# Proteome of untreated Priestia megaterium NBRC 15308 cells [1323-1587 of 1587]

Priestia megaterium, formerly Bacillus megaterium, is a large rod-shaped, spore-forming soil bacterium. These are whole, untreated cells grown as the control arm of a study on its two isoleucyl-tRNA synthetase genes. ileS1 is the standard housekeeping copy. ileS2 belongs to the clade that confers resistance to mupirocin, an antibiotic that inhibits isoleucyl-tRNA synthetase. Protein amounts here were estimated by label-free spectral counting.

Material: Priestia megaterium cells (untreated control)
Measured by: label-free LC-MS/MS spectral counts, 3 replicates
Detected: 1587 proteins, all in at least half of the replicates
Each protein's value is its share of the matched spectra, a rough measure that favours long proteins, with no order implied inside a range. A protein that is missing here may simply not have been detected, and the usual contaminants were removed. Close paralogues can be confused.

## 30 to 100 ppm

| symbol | name |
| --- | --- |
| BG04_1009 | Recombinase family protein |
| BG04_1042 | SDR family oxidoreductase |
| BG04_1067 | DUF503 family protein |
| BG04_1069 | Ribosomal L7Ae/L30e/S12e/Gadd45 family protein |
| BG04_1105 | MgtE intracellular N domain protein |
| BG04_1130 | UPF0109 protein BG04_1130 |
| BG04_1153 | Stage II sporulation E family protein |
| BG04_1182 | RNA-binding protein |
| BG04_1230 | Cytochrome B6-F complex Fe-S subunit |
| BG04_1232 | UPF0302 protein BG04_1232 |
| BG04_1249 | Heptaprenyl diphosphate synthase |
| BG04_1321 | DUF3886 domain-containing protein |
| BG04_1343 | Carboxyl transferase domain protein |
| BG04_1364 | Glycerophosphodiester phosphodiesterase |
| BG04_1365 | YycC family protein |
| BG04_1494 | DUF910 family protein |
| BG04_15 | ArsR family transcriptional regulator |
| BG04_1520 | Nucleotidase |
| BG04_1532 | Acyl-CoA dehydrogenase |
| BG04_1548 | Putative oRF2 protein |
| BG04_1571 | Class I SAM-dependent methyltransferase |
| BG04_1718 | Aspartokinase |
| BG04_1782 | Uncharacterized protein |
| BG04_1783 | EcsC family protein |
| BG04_1789 | RDD family protein |
| BG04_1804 | ACT domain protein |
| BG04_1805 | Acetoin utilization protein AcuC |
| BG04_1822 | MBL fold metallo-hydrolase |
| BG04_1828 | NERD domain-containing protein |
| BG04_1834 | Polysaccharide biosynthesis protein |
| BG04_199 | Acetyltransferase family protein |
| BG04_2025 | Molybdopterin molybdenumtransferase |
| BG04_2079 | PDZ domain family protein |
| BG04_2119 | Membrane protein NfeD2 N-terminal transmembrane domain-containing protein |
| BG04_2128 | YwpF-like family protein |
| BG04_2180 | (Fe-S)-binding protein |
| BG04_2190 | Tautomerase |
| BG04_2191 | YwgA family protein |
| BG04_2192 | HD domain protein |
| BG04_2193 | UPF0741 protein BG04_2193 |
| BG04_2220 | O-antigen ligase like membrane family protein |
| BG04_2228 | Helix-turn-helix family protein |
| BG04_2236 | Response regulator |
| BG04_2245 | Beta-lactamase superfamily domain protein |
| BG04_2329 | tRNA1(Val) (Adenine(37)-N6)-methyltransferase |
| BG04_2357 | RNA-binding protein S1 |
| BG04_2392 | YacP-like NYN domain protein |
| BG04_2469 | YbbR-like family protein |
| BG04_2542 | Iron-containing alcohol dehydrogenase |
| BG04_2549 | AAA domain family protein |
| BG04_2560 | NETI family protein |
| BG04_2597 | MerR family transcriptional regulator |
| BG04_2606 | DUF445 domain-containing protein |
| BG04_2610 | Response regulator |
| BG04_2612 | Response regulator transcription factor |
| BG04_2614 | ABC transporter permease subunit |
| BG04_2698 | UPF0374 protein BG04_2698 |
| BG04_2811 | IseA DL-endopeptidase inhibitor |
| BG04_2848 | Dihydrodipicolinate reductase, family protein |
| BG04_286 | Nitroreductase |
| BG04_2863 | Enoyl-CoA hydratase |
| BG04_2865 | YhzD-like family protein |
| BG04_2884 | EcsC family protein |
| BG04_2901 | AMP-binding enzyme family protein |
| BG04_2953 | M20/M25/M40 family metallo-hydrolase |
| BG04_2955 | Sensory box protein |
| BG04_2977 | AraC family transcriptional regulator |
| BG04_3005 | Bacterial regulatory helix-turn-helix, lysR family protein |
| BG04_3024 | Sodium:proton antiporter |
| BG04_3035 | DNA helicase |
| BG04_3065 | 6-phospho-beta-glucosidase |
| BG04_3085 | YwbE family protein |
| BG04_3087 | Helix-turn-helix transcriptional regulator |
| BG04_313 | YitT family protein |
| BG04_3205 | IclR family transcriptional regulator |
| BG04_3229 | Glycosyltransferase family 2 protein |
| BG04_3231 | Response regulator |
| BG04_3236 | Aminotransferase class-III family protein |
| BG04_3239 | Putative HMP/thiamine-binding protein ykoF |
| BG04_3276 | Dihydrodipicolinate reductase, family protein |
| BG04_3305 | 6-phospho-beta-glucosidase |
| BG04_3317 | DUF4937 domain-containing protein |
| BG04_3392 | Histidinol-phosphatase |
| BG04_3421 | Acyltransferase |
| BG04_3429 | Flippase |
| BG04_3471 | SUKH-4 immunity family protein |
| BG04_3516 | MarR family transcriptional regulator |
| BG04_3577 | Patatin family protein |
| BG04_3611 | YkyB-like family protein |
| BG04_3617 | 2,4-dienoyl-CoA reductase |
| BG04_3627 | Mechanosensitive ion channel family protein |
| BG04_3648 | UPF0223 protein BG04_3648 |
| BG04_3657 | Pyridoxamine 5'-phosphate oxidase family protein |
| BG04_3671 | YugN-like family protein |
| BG04_3746 | Acetyltransferase domain protein |
| BG04_3781 | Cupin domain-containing protein |
| BG04_3799 | KDGP aldolase family protein |
| BG04_3837 | Histidine kinase |
| BG04_3848 | Drug resistance MFS transporter, drug:H+ antiporter-2 family protein |
| BG04_3852 | MFS transporter |
| BG04_3866 | Transcriptional regulator |
| BG04_3878 | PTS fructose transporter subunit IIA |
| BG04_3895 | Inosine-uridine preferring nucleoside hydrolase family protein |
| BG04_3972 | Bacterial regulatory s, lacI family protein |
| BG04_3981 | Bacterial regulatory s, tetR family protein |
| BG04_4122 | Phage integrase family protein |
| BG04_4124 | Putative transposition regulatory protein TnpC |
| BG04_4213 | Alpha-ketoacid dehydrogenase subunit beta |
| BG04_4228 | DUF2164 domain-containing protein |
| BG04_4235 | CsoR family transcriptional regulator |
| BG04_4285 | Glutathione peroxidase |
| BG04_4385 | Bacterial PH domain protein |
| BG04_4386 | Bacterial PH domain protein |
| BG04_44 | Glycosyltransferase, MGT family protein |
| BG04_4457 | Trehalose utilization family protein |
| BG04_4459 | Gfo/Idh/MocA family oxidoreductase |
| BG04_452 | Phosphoribosylaminoimidazole carboxylase |
| BG04_453 | DUF4352 domain-containing protein |
| BG04_4596 | Uncharacterized protein |
| BG04_4637 | Bacterial PH domain protein |
| BG04_4640 | Bacterial regulatory s, gntR family protein |
| BG04_4662 | Glyoxalase |
| BG04_4671 | Alpha/beta hydrolase |
| BG04_4676 | Helix-turn-helix transcriptional regulator |
| BG04_4703 | SDR family NAD(P)-dependent oxidoreductase |
| BG04_4709 | 3-hydroxybutyrate dehydrogenase |
| BG04_4722 | FAD-binding oxidoreductase |
| BG04_4870 | Putative hydro-lyase BG04_4870 |
| BG04_4904 | ArsR family transcriptional regulator |
| BG04_4927 | Putative lipoprotein |
| BG04_4941 | Acetyltransferase domain protein |
| BG04_4949 | Bacterial regulatory s, luxR family protein |
| BG04_4998 | CoA binding domain protein |
| BG04_5052 | Lipoprotein |
| BG04_5078 | Deblocking aminopeptidase |
| BG04_5097 | AEC family transporter |
| BG04_5114 | Amidase, hydantoinase/carbamoylase family protein |
| BG04_5123 | DedA family protein |
| BG04_5131 | Ankyrin repeat domain-containing protein |
| BG04_5171 | ABC transporter ATP-binding protein |
| BG04_5189 | Drug resistance MFS transporter, drug:H+ antiporter-2 family protein |
| BG04_5201 | Cytoplasmic protein |
| BG04_5233 | DUF2004 domain-containing protein |
| BG04_5280 | DinB family protein |
| BG04_5287 | Alkylhydroperoxidase AhpD family core domain protein |
| BG04_5378 | Acetyltransferase domain protein |
| BG04_5381 | 2OG-Fe(II) oxygenase |
| BG04_5455 | Acyl-CoA dehydrogenase |
| BG04_55 | Uncharacterized protein |
| BG04_5551 | Uncharacterized protein |
| BG04_56 | Cell envelope-related function transcriptional attenuator common domain protein |
| BG04_5684 | Type 2 lantibiotic |
| BG04_5686 | Helix-turn-helix family protein |
| BG04_5692 | AraC family transcriptional regulator |
| BG04_5701 | Uncharacterized protein |
| BG04_5710 | ATPase associated with various cellular activities family protein |
| BG04_5763 | Uncharacterized protein |
| BG04_5846 | RDD family protein |
| BG04_585 | IclR family transcriptional regulator |
| BG04_5860 | AbrB/MazE/SpoVT family DNA-binding domain-containing protein |
| BG04_5880 | Bacterial Ig-like domain family protein |
| BG04_589 | DUF1048 domain-containing protein |
| BG04_5927 | DJ-1 family protein |
| BG04_5979 | Thiamine pyrophosphate enzyme, central domain protein |
| BG04_613 | GntR family transcriptional regulator |
| BG04_622 | DHA2 family efflux MFS transporter permease subunit |
| BG04_635 | Archaeal transcriptional regulator TrmB family protein |
| BG04_683 | Bacterial regulatory s, lacI family protein |
| BG04_702 | 3-ketoacyl-ACP reductase |
| BG04_710 | Molybdopterin molybdenumtransferase |
| BG04_716 | Acetyltransferase family protein |
| BG04_742 | DUF1963 domain-containing protein |
| BG04_78 | APC family permease |
| BG04_789 | Metal-sensitive transcriptional regulator |
| BG04_794 | Enoyl-CoA hydratase/isomerase family protein |
| BG04_799 | DoxX family protein |
| BG04_81 | Class D sortase |
| BG04_812 | DUF3298 domain-containing protein |
| BG04_820 | TrkA family potassium uptake protein |
| BG04_824 | PDZ domain protein |
| BG04_829 | GntR family transcriptional regulator |
| BG04_831 | Suppressor of fused domain protein |
| BG04_848 | Amylo-alpha-1,6-glucosidase |
| BG04_854 | Nitronate monooxygenase |
| BG04_905 | Universal stress family protein |
| BG04_909 | 5' nucleotidase, deoxy family protein |
| BG04_919 | ABC transporter ATP-binding protein |
| BG04_938 | Cell cycle family protein |
| BG04_95 | DSBA-like thioredoxin domain protein |
| BG04_987 | DABA aminotransferase |
| bluB | 5,6-dimethylbenzimidazole synthase |
| cadC | ArsR family transcriptional regulator |
| cca | CCA-adding enzyme |
| cccA | Cytochrome |
| cheB | Protein-glutamate methylesterase/protein-glutamine glutaminase |
| corA | Magnesium transport protein CorA |
| csbD | CsbD family protein |
| cyp102A1 | Bifunctional cytochrome P450/NADPH--P450 reductase |
| cyp106 | Cytochrome P450 |
| cysL | HTH-type transcriptional regulator CysL |
| dfrA | Dihydrofolate reductase |
| dgoD | Galactonate dehydratase |
| dinG | 3'-5' exonuclease DinG |
| dnaI | Primosomal protein DnaI |
| dps1 | DNA protection during starvation protein 1 |
| dps2 | DNA protection during starvation protein 2 |
| ecfA | Energy-coupling factor transporter ATP-binding protein EcfA |
| ecsA | ABC transporter ATP-binding protein |
| feoB | Ferrous iron transport protein B |
| flgK | Flagellar hook-associated protein 1 |
| flhF | Flagella-associated GTP-binding protein |
| fliI | H(+)-transporting two-sector ATPase |
| folB | 7,8-dihydroneopterin aldolase |
| folK | 2-amino-4-hydroxy-6-hydroxymethyldihydropteridine pyrophosphokinase |
| ftsK | DNA translocase FtsK |
| glgB | 1,4-alpha-glucan branching enzyme GlgB |
| hemG | Coproporphyrinogen III oxidase |
| hisF | Imidazole glycerol phosphate synthase subunit HisF |
| hisH | Imidazole glycerol phosphate synthase subunit HisH |
| hisZ | ATP phosphoribosyltransferase regulatory subunit |
| hrcA | Heat-inducible transcription repressor HrcA |
| lrgB | Antiholin-like protein LrgB |
| lutB | Lactate utilization protein B |
| mce | Methylmalonyl-CoA epimerase |
| metE | 5-methyltetrahydropteroyltriglutamate--homocysteine methyltransferase |
| metI | ABC transporter permease |
| mgsA | Methylglyoxal synthase |
| mntH | Divalent metal cation transporter MntH |
| moaB | Molybdenum cofactor biosynthesis protein B |
| msrR | LCP family protein |
| murQ | N-acetylmuramic acid 6-phosphate etherase |
| mutM | Formamidopyrimidine-DNA glycosylase |
| nagE | PTS N-acetyl glucosamine transporter subunit IIABC |
| nhaC | Na+/H+ antiporter NhaC |
| nth | Endonuclease III |
| nupG | Nucleoside permease |
| ohrR | MarR family transcriptional regulator |
| pabC | 4-amino-4-deoxychorismate lyase |
| pfkB | 1-phosphofructokinase |
| pfyP | Blue-light photoreceptor |
| phoR | Histidine kinase |
| plsY | Glycerol-3-phosphate acyltransferase |
| prmC | Release factor glutamine methyltransferase |
| pulA | Pullulanase, type I |
| putP | Sodium/proline symporter |
| queC | 7-cyano-7-deazaguanine synthase |
| rbsC | Branched-chain amino acid transport system / permease component family protein |
| recG | ATP-dependent DNA helicase RecG |
| ribE | Riboflavin synthase |
| rnhA | 14.7 kDa ribonuclease H-like protein |
| rnhB | Ribonuclease HII |
| rnpA | Ribonuclease P protein component |
| rplY | 50S ribosomal protein L25 |
| sacY | Levansucrase and sucrase synthesis operon antiterminator |
| sbcD | Nuclease SbcCD subunit D |
| sigH | RNA polymerase sigma-H factor |
| sigW | RNA polymerase sigma factor SigW |
| ssuD | Alkanesulfonate monooxygenase |
| tcyP | L-cystine transporter |
| tmcAL | tRNA(Met) cytidine acetate ligase |
| trmD | tRNA (guanine-N(1)-)-methyltransferase |
| trpC | Indole-3-glycerol phosphate synthase |
| ytfJ | Sporulation protein YtfJ |
| yveA | APC family permease |
| yvoA | GntR family transcriptional regulator |